**Krt87 (Keratin, type II cuticular 87) in Mus musculus [Q6IMF0]**

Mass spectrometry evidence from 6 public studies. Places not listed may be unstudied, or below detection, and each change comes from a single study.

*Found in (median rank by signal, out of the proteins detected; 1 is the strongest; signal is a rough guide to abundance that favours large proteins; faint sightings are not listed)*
- back skin dermis | #17 of 1900 (1 study)
- skin | #79 of 2600 (3 studies, 47 to 1600)
- ear dermis | #230 of 2000 (1 study)
- saliva | #310 of 2700 (1 study)
- forepaw | #580 of 3500 (1 study)